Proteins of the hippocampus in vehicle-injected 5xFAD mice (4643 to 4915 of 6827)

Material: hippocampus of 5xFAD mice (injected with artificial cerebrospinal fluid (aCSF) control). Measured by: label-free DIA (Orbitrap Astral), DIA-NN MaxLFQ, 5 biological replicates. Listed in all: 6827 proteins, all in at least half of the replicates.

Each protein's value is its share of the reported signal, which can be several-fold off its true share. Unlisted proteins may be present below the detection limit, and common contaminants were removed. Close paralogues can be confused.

gene	description	abundance (ppm)	seen_in
Cox16	Cytochrome c oxidase assembly protein COX16 homolog, mitochondrial	8	5/5
St3gal3	CMP-N-acetylneuraminate-beta-1,4-galactoside alpha-2,3-sialyltransferase	8	5/5
Dph6	Diphthine--ammonia ligase	8	5/5
Zng1	Zinc-regulated GTPase metalloprotein activator 1	8	5/5
Trabd	TraB domain-containing protein	8	5/5
Lrtm2	Leucine-rich repeat and transmembrane domain-containing protein 2	8	5/5
Mark4	MAP/microtubule affinity-regulating kinase 4	8	5/5
Krt19	Keratin, type I cytoskeletal 19	8	4/5
Lcp2	Lymphocyte cytosolic protein 2	8	5/5
Npy	Pro-neuropeptide Y	8	5/5
Akr1c13	Aldo-keto reductase family 1 member C13	8	5/5
Grik2	Glutamate receptor ionotropic, kainate 2	8	5/5
Mgat5	Alpha-1,6-mannosylglycoprotein 6-beta-N-acetylglucosaminyltransferase A	8	5/5
Insr	Insulin receptor	8	5/5
Ppp4r3a	Serine/threonine-protein phosphatase 4 regulatory subunit 3A	8	5/5
Naa10	N-alpha-acetyltransferase 10	8	5/5
Khk	Ketohexokinase	8	5/5
Clpx	ATP-dependent clpX-like chaperone, mitochondrial	7.9	5/5
Chmp4b	Charged multivesicular body protein 4b	7.9	5/5
Tmem63a	Mechanosensitive cation channel TMEM63A	7.9	5/5
Atg2b	Autophagy-related protein 2 homolog B	7.9	5/5
Paqr6	Membrane progestin receptor delta	7.9	5/5
Ciao2b	Cytosolic iron-sulfur assembly component 2B	7.9	5/5
Ubxn4	UBX domain-containing protein 4	7.9	5/5
Ngfr	Tumor necrosis factor receptor superfamily member 16	7.9	5/5
Cd74	H-2 class II histocompatibility antigen gamma chain	7.9	5/5
Pcdhgc3	Protocadherin gamma C3	7.9	5/5
Cdk19	Cyclin-dependent kinase 19	7.9	5/5
Mccc1	Methylcrotonoyl-CoA carboxylase subunit alpha, mitochondrial	7.9	5/5
Unc119b	Protein unc-119 homolog B	7.9	5/5
Samd14	Sterile alpha motif domain-containing protein 14	7.9	5/5
Fam174a	Membrane protein FAM174A	7.9	5/5
Telo2	Telomere length regulation protein TEL2 homolog	7.9	5/5
Rcan2	Calcipressin-2	7.9	5/5
Mlip	Muscular LMNA-interacting protein	7.9	5/5
Rpl4	Large ribosomal subunit protein uL4	7.9	5/5
Morf4l1	Mortality factor 4-like protein 1	7.9	5/5
Ptgr1	Prostaglandin reductase 1	7.9	5/5
Itih4	Inter alpha-trypsin inhibitor, heavy chain 4	7.9	5/5
Chrnb2	Neuronal acetylcholine receptor subunit beta-2	7.9	5/5
Ormdl3	ORM1-like protein 3	7.9	5/5
Stx3	Syntaxin-3	7.8	5/5
Tmem278	Transmembrane protein 278	7.8	5/5
Ubr3	E3 ubiquitin-protein ligase UBR3	7.8	5/5
Serpina6	Corticosteroid-binding globulin	7.8	5/5
Igkv12-44	Immunoglobulin kappa variable 12-44	7.8	5/5
Adck5	Uncharacterized aarF domain-containing protein kinase 5	7.8	5/5
Ighv1-82	Immunoglobulin heavy variable 1-82	7.8	4/5
Sod3	Extracellular superoxide dismutase [Cu-Zn]	7.8	5/5
Fkbp11	Peptidyl-prolyl cis-trans isomerase FKBP11	7.8	5/5
Tspan5	Tetraspanin-5	7.8	5/5
Cfb	Complement factor B	7.8	5/5
Ifit1	Antiviral innate immune response effector IFIT1	7.8	5/5
Mrps28	Small ribosomal subunit protein bS1m	7.8	5/5
Ints12	Integrator complex subunit 12	7.8	5/5
Elovl7	Very long chain fatty acid elongase 7	7.8	5/5
Cd109	CD109 antigen	7.8	5/5
Akap1	A-kinase anchor protein 1, mitochondrial	7.8	5/5
Hgh1	Protein HGH1 homolog	7.8	5/5
Sacs	Sacsin	7.7	5/5
Snrpa1	U2 small nuclear ribonucleoprotein A'	7.7	5/5
Cit	Citron Rho-interacting kinase	7.7	4/5
Spata2l	Spermatogenesis-associated protein 2-like protein	7.7	5/5
Slc43a3	Equilibrative nucleobase transporter 1	7.7	5/5
Kcnb2	Potassium voltage-gated channel subfamily B member 2	7.7	5/5
Rbm47	RNA-binding protein 47	7.7	3/5
Vps13d	Vacuolar protein sorting 13D	7.7	5/5
Rufy1	RUN and FYVE domain-containing protein 1	7.7	5/5
Trim3	Tripartite motif-containing protein 3	7.7	5/5
Ero1b	ERO1-like protein beta	7.7	5/5
Lrp4	Low-density lipoprotein receptor-related protein 4	7.7	5/5
Rgs3	Regulator of G-protein signaling 3	7.7	5/5
Ciz1	CDKN1A interacting zinc finger protein 1	7.7	5/5
Dhx9	ATP-dependent RNA helicase A	7.7	5/5
Pacsin2	Protein kinase C and casein kinase substrate in neurons protein 2	7.7	5/5
Ppil3	Peptidyl-prolyl cis-trans isomerase-like 3	7.7	5/5
Slc15a4	Solute carrier family 15 member 4	7.7	5/5
Fcgrt	IgG receptor FcRn large subunit p51	7.7	5/5
Sppl2b	Signal peptide peptidase-like 2B	7.7	5/5
Clmp	CXADR-like membrane protein	7.7	5/5
Gpr17	Uracil nucleotide/cysteinyl leukotriene receptor	7.7	5/5
Rtn4r	Reticulon-4 receptor	7.7	5/5
Hddc3	Guanosine-3',5'-bis(diphosphate) 3'-pyrophosphohydrolase MESH1	7.7	5/5
Nedd4l	E3 ubiquitin-protein ligase NEDD4-like	7.6	5/5
Cntf	Ciliary neurotrophic factor	7.6	5/5
Icoslg	ICOS ligand	7.6	5/5
Casp8	Caspase-8	7.6	5/5
Wdr17	WD repeat domain 17	7.6	5/5
Fbxo7	F-box only protein 7	7.6	5/5
Csde1	Cold shock domain-containing protein E1	7.6	5/5
Rasgef1a	RasGEF domain family, member 1A	7.6	5/5
Mad2l1bp	MAD2L1-binding protein	7.6	5/5
Mthfsl	5-formyltetrahydrofolate cyclo-ligase	7.6	5/5
Spen	Msx2-interacting protein	7.6	5/5
Aaas	Aladin	7.6	5/5
Atrn	Attractin	7.6	5/5
Gldc	Glycine dehydrogenase (decarboxylating), mitochondrial	7.6	5/5
Polr2h	DNA-directed RNA polymerases I, II, and III subunit RPABC3	7.6	5/5
Tmem106b	Transmembrane protein 106B	7.6	5/5
Sez6	Seizure protein 6	7.6	5/5
Cacna1e	Voltage-dependent R-type calcium channel subunit alpha-1E	7.6	5/5
Ccdc167	Coiled-coil domain-containing protein 167	7.6	5/5
Pcid2	PCI domain-containing protein 2	7.5	5/5
Glce	D-glucuronyl C5-epimerase	7.5	5/5
Kcnb1	Potassium voltage-gated channel subfamily B member 1	7.5	5/5
Morf4l2	Mortality factor 4-like protein 2	7.5	5/5
Slain2	SLAIN motif-containing protein 2	7.5	5/5
Vamp8	Vesicle-associated membrane protein 8	7.5	5/5
Map2k5	Dual specificity mitogen-activated protein kinase kinase 5	7.5	5/5
Ube2g1	Ubiquitin-conjugating enzyme E2 G1	7.5	5/5
Pigt	GPI-anchor transamidase component PIGT	7.5	5/5
Rgs19	Regulator of G-protein signaling 19	7.5	5/5
Stx16	Syntaxin-16	7.5	5/5
Spry4	Protein sprouty homolog 4	7.5	5/5
Ulk3	Serine/threonine-protein kinase ULK3	7.5	5/5
L3hypdh	Trans-L-3-hydroxyproline dehydratase	7.5	5/5
Mrps31	Small ribosomal subunit protein mS31	7.5	5/5
Nsg2	Neuronal vesicle trafficking-associated protein 2	7.5	5/5
Alk	ALK tyrosine kinase receptor	7.5	5/5
Smg1	Serine/threonine-protein kinase SMG1	7.5	5/5
Rfc5	Replication factor C subunit 5	7.5	5/5
Fam20b	Glycosaminoglycan xylosylkinase	7.4	5/5
Stag1	Cohesin subunit SA-1	7.4	5/5
P2rx4	P2X purinoceptor 4	7.4	5/5
Mlkl	Mixed lineage kinase domain-like protein	7.4	4/5
Fmod	Fibromodulin	7.4	5/5
Pde4a	3',5'-cyclic-AMP phosphodiesterase 4A	7.4	5/5
Rfx1	MHC class II regulatory factor RFX1	7.4	5/5
Peds1	Plasmanylethanolamine desaturase 1	7.4	5/5
Dcbld2	Discoidin, CUB and LCCL domain-containing protein 2	7.4	5/5
Nudt12	NAD-capped RNA hydrolase NUDT12	7.4	5/5
Mif4gd	MIF4G domain-containing protein	7.4	5/5
Wdsub1	WD repeat, SAM and U-box domain-containing protein 1	7.4	5/5
Ddo	D-aspartate oxidase	7.4	5/5
Rab20	Ras-related protein Rab-20	7.4	3/5
Nkiras2	NF-kappa-B inhibitor-interacting Ras-like protein 2	7.4	5/5
Hfe	Hereditary hemochromatosis protein homolog	7.4	5/5
Tubgcp4	Gamma-tubulin complex component 4	7.4	5/5
Itsn1	Intersectin-1	7.4	5/5
Cavin3	Caveolae-associated protein 3	7.4	5/5
Fermt3	Fermitin family homolog 3	7.4	5/5
Dchs1	Protocadherin-16	7.4	5/5
Snx27	Sorting nexin-27	7.4	5/5
Q9CPS8	Small membrane A-kinase anchor protein	7.4	4/5
Dnaja1	DnaJ homolog subfamily A member 1	7.3	5/5
Gal3st3	Galactose-3-O-sulfotransferase 3	7.3	5/5
Cldn12	Claudin-12	7.3	5/5
Polb	DNA polymerase beta	7.3	5/5
Ntpcr	Cancer-related nucleoside-triphosphatase homolog	7.3	5/5
Pum1	Pumilio homolog 1	7.3	5/5
Tmem9b	Transmembrane protein 9B	7.3	5/5
Fam117b	Protein FAM117B	7.3	5/5
Ndufaf1	Complex I intermediate-associated protein 30, mitochondrial	7.3	5/5
Itpr3	Inositol 1,4,5-trisphosphate-gated calcium channel ITPR3	7.3	5/5
Htra1	Serine protease HTRA1	7.3	5/5
Rab13	Ras-related protein Rab-13	7.3	5/5
Arhgef1	Rho guanine nucleotide exchange factor 1	7.3	5/5
Trim33	E3 ubiquitin-protein ligase TRIM33	7.3	5/5
Amn1	Protein AMN1 homolog	7.3	5/5
Ankib1	Ankyrin repeat and IBR domain-containing protein 1	7.3	5/5
Kif3b	Kinesin-like protein KIF3B	7.3	5/5
Pgs1	CDP-diacylglycerol--glycerol-3-phosphate 3-phosphatidyltransferase, mitochondrial	7.3	5/5
Adra1b	Alpha-1B adrenergic receptor	7.3	5/5
Zdhhc9	Palmitoyltransferase ZDHHC9	7.3	5/5
Gab2	GRB2-associated-binding protein 2	7.3	5/5
Qsox2	Sulfhydryl oxidase 2	7.3	5/5
Rpl22	Large ribosomal subunit protein eL22	7.3	5/5
Mapk12	Mitogen-activated protein kinase 12	7.3	5/5
Ccnk	Cyclin-K	7.3	5/5
Chi3l1	Chitinase-3-like protein 1	7.2	5/5
Pcdhga2	Protocadherin gamma A2	7.2	5/5
Pla1a	Phospholipase A1 member A	7.2	5/5
Rps8	Small ribosomal subunit protein eS8	7.2	5/5
Elk1	ETS domain-containing protein Elk-1	7.2	5/5
Saraf	Store-operated calcium entry-associated regulatory factor	7.2	5/5
Ints5	Integrator complex subunit 5	7.2	5/5
H1-0	Histone H1.0	7.2	5/5
Bst2	Bone marrow stromal antigen 2	7.2	5/5
Nit1	Deaminated glutathione amidase	7.2	5/5
Glb1l	Beta-galactosidase-1-like protein	7.2	5/5
Slc8a3	Sodium/calcium exchanger 3	7.2	5/5
Smoc1	SPARC-related modular calcium-binding protein 1	7.2	5/5
Natd1	Protein NATD1	7.2	5/5
Rgs8	Regulator of G-protein signaling 8	7.2	5/5
Wdr45b	WD repeat domain phosphoinositide-interacting protein 3	7.2	5/5
Ddx17	Probable ATP-dependent RNA helicase DDX17	7.2	5/5
Matr3	Matrin-3	7.2	4/5
Adgrb3	Adhesion G protein-coupled receptor B3	7.2	5/5
Xpnpep3	Xaa-Pro aminopeptidase 3	7.2	5/5
Pelp1	Proline-, glutamic acid- and leucine-rich protein 1	7.2	5/5
Fyb1	FYN-binding protein 1	7.2	5/5
Kif5a	Kinesin heavy chain isoform 5A	7.2	4/5
Gmppa	Mannose-1-phosphate guanylyltransferase regulatory subunit alpha	7.2	5/5
6030458C11Rik	RIKEN cDNA 6030458C11 gene	7.2	5/5
Rcn3	Reticulocalbin-3	7.2	5/5
Mcf2l	Guanine nucleotide exchange factor DBS	7.2	5/5
Tbl2	Transducin beta-like protein 2	7.2	5/5
Arhgap23	Rho GTPase-activating protein 23	7.2	5/5
Ckm	Creatine kinase M-type	7.1	5/5
Gspt2	Eukaryotic peptide chain release factor GTP-binding subunit ERF3B	7.1	5/5
Vasn	Vasorin	7.1	5/5
Flrt2	Leucine-rich repeat transmembrane protein FLRT2	7.1	5/5
Hnrnpul2	Heterogeneous nuclear ribonucleoprotein U-like protein 2	7.1	5/5
Rbmxl1	RNA binding motif protein, X-linked-like-1	7.1	5/5
Pyhin1	Pyrin and HIN domain-containing protein 1	7.1	5/5
St8sia1	Alpha-N-acetylneuraminide alpha-2,8-sialyltransferase	7.1	5/5
Iglv1	Immunoglobulin lambda variable 1	7.1	4/5
B4galnt1	Beta-1,4 N-acetylgalactosaminyltransferase 1	7.1	5/5
Aarsd1	Alanyl-tRNA editing protein Aarsd1	7.1	5/5
Actg2	Actin, gamma-enteric smooth muscle	7.1	5/5
Castor2	Cytosolic arginine sensor for mTORC1 subunit 2	7.1	5/5
Odr4	Protein odr-4 homolog	7.1	5/5
Col1a1	Collagen alpha-1(I) chain	7.1	5/5
Mrpl39	Large ribosomal subunit protein mL39	7.1	5/5
Man1b1	Endoplasmic reticulum mannosyl-oligosaccharide 1,2-alpha-mannosidase	7.1	5/5
Ca10	Carbonic anhydrase-related protein 10	7.1	5/5
Rabep1	Rab GTPase-binding effector protein 1	7.1	5/5
Ankrd13a	Ankyrin repeat domain-containing protein 13A	7.1	5/5
Hat1	Histone acetyltransferase type B catalytic subunit	7.1	5/5
Snrk	SNF-related serine/threonine-protein kinase	7.1	5/5
Pcdhga12	Protocadherin gamma A12	7.1	5/5
Hck	Tyrosine-protein kinase HCK	7.1	5/5
Rgn	Regucalcin	7.1	5/5
Strn	Striatin	7.1	5/5
Mrps27	Small ribosomal subunit protein mS27	7.1	5/5
Q3TQI7	Splicing factor C9orf78 homolog	7	5/5
Zdhhc6	Palmitoyltransferase ZDHHC6	7	5/5
Phactr2	Phosphatase and actin regulator	7	5/5
Adam9	Disintegrin and metalloproteinase domain-containing protein 9	7	5/5
Adgrf5	Adhesion G protein-coupled receptor F5	7	5/5
Mrps30	Large ribosomal subunit protein mL65	7	5/5
Lama4	Laminin subunit alpha-4	7	3/5
Prkcd	Protein kinase C delta type	7	5/5
Mtfr1l	Mitochondrial fission regulator 1-like	7	5/5
Myo1b	Unconventional myosin-Ib	7	5/5
Eps15	Epidermal growth factor receptor substrate 15	7	5/5
Ptprk	Receptor-type tyrosine-protein phosphatase kappa	7	5/5
Rbm39	RNA-binding protein 39	7	5/5
Serpinb1b	Leukocyte elastase inhibitor B	7	5/5
Plec	Plectin	7	5/5
Fgf13	Fibroblast growth factor 13	7	5/5
Asphd2	Aspartate beta-hydroxylase domain-containing protein 2	7	5/5
Ttc7b	Tetratricopeptide repeat protein 7B	7	5/5
Daam2	Disheveled-associated activator of morphogenesis 2	7	5/5
Tpp1	Tripeptidyl-peptidase 1	7	5/5
Slc10a4	Sodium/bile acid cotransporter 4	7	5/5
Elp1	Elongator complex protein 1	6.9	4/5
Cx3cl1	Fractalkine	6.9	5/5
Rps5	Small ribosomal subunit protein uS7	6.9	5/5
Clcn3	H(+)/Cl(-) exchange transporter 3	6.9	5/5
Serpinb6b	NK13	6.9	5/5
Mcfd2	Multiple coagulation factor deficiency protein 2 homolog	6.9	5/5
Otulinl	Inactive ubiquitin thioesterase OTULINL	6.9	5/5
Eif4enif1	Eukaryotic translation initiation factor 4E transporter	6.9	5/5
Arsk	Arylsulfatase K	6.9	5/5
Wdr91	WD repeat-containing protein 91	6.9	5/5
Ttc27	Tetratricopeptide repeat protein 27	6.9	5/5
Nos1	Nitric oxide synthase 1	6.9	5/5
Glyctk	Glycerate kinase	6.9	5/5
Il33	Interleukin-33	6.9	5/5
Rabl3	Rab-like protein 3	6.9	5/5
Med23	Mediator of RNA polymerase II transcription subunit 23	6.9	5/5
Nadk2	NAD kinase 2, mitochondrial	6.9	5/5
Myh14	Myosin-14	6.9	5/5
Ksr1	Kinase suppressor of Ras 1	6.9	5/5
Ankrd34b	Ankyrin repeat domain-containing protein 34B	6.9	5/5
Efs	Embryonal Fyn-associated substrate	6.9	5/5
Msrb3	Methionine-R-sulfoxide reductase B3, mitochondrial	6.9	5/5
Dtnb	Dystrobrevin beta	6.9	5/5
Ktn1	Kinectin	6.9	5/5
Cnn1	Calponin-1	6.9	5/5
Patj	InaD-like protein	6.9	5/5
Pecam1	Platelet endothelial cell adhesion molecule	6.9	5/5